== SRRM1, Serine and arginine repetitive matrix 1, Chlorocebus sabaeus ==

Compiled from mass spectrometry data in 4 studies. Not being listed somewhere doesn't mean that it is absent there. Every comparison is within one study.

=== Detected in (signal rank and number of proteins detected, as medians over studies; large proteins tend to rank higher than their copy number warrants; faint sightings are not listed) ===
- Vero E6 cells | no. 2400 of 5100 (2 studies, 1800 to 3000)
- Vero E6 cells (Chlorocebus sabaeus with Severe acute respiratory syndrome coronavirus 2) | no. 2300 of 4400 (3 studies, 1400 to 2800)
- COS-7 cells | no. 4500 of 7900 (1 study)